## Chlorocebus sabaeus CCNL1 Cyclin L1 [A0A0D9RI22]

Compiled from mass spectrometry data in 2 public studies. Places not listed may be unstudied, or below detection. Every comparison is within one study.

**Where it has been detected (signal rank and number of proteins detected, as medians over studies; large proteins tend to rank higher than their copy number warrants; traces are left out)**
Vero E6 cells (Chlorocebus sabaeus with Severe acute respiratory syndrome coronavirus 2) — rank 2700 of 6100 (1 study)
Vero E6 cells — rank 3000 of 6100 (1 study)
COS-7 cells — rank 4000 of 7900 (1 study)